Title: CELE_R07E3.1 (Pept_C1 domain-containing protein) in Caenorhabditis elegans

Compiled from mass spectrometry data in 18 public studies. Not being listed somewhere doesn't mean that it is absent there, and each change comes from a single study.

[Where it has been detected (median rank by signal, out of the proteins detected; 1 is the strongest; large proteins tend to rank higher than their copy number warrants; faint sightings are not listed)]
- intestine; rank 850 of 2100 (1 study)
- larva; rank 1100 of 3300 (1 study)
- whole body; rank 1600 of 5100 (4 studies, 1300 to 2500)
- dauer larva; rank 1400 of 3100 (1 study)
- L4 larva; rank 1100 of 1700 (1 study)
- whole animal; rank 2200 of 5000 (3 studies, 2200 to 3000)
- adult worm; rank 1400 of 2100 (1 study)
- young adult; rank 2400 of 4900 (1 study)
- whole organism; rank 2300 of 4500 (3 studies, 2100 to 2500)

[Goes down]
- adult day 5 vs adult day 1 [single whole adult Caenorhabditis elegans worms]: 1.7× (n=11)
- UV-B (60 mJ/cm2, 6 h) vs mock treatment [whole L1 larvae of Caenorhabditis elegans (wild type N2)]: 1.7× (n=5)
- UV-B (60 mJ/cm2, 6 h) vs mock treatment [whole L1 larvae of Caenorhabditis elegans lin-52(n771) mutants]: 1.8× (n=5)
- day 6 vs day 0, wild type [insoluble protein aggregates from Caenorhabditis elegans]: quantified only in wt D0 (n=3)
- ufd-3 mutant vs wild type [whole Caenorhabditis elegans worms]: 1.7× (n=3)
- cisplatin (300 ug/ml, 6 h) vs untreated, in sek-1 mutants [1-day-old adult Caenorhabditis elegans sek-1 mutant worms]: 1.4× (n=4)

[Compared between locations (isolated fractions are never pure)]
- gonad vs intestine, single-worm tissue [Caenorhabditis elegans]: 19× lower (n=6)
- gonad vs intestine [Caenorhabditis elegans]: quantified only in intestine (n=3)